Sus scrofa POLD3, DNA polymerase delta subunit 3

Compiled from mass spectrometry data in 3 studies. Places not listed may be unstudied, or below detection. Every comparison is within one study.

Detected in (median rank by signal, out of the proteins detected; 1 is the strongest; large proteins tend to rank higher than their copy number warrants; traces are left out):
- pancreas  #2500 of 6000 (1 study)
- liver  #3500 of 5600 (1 study)
- pancreatic ductal organoids  #4400 of 8300 (1 study)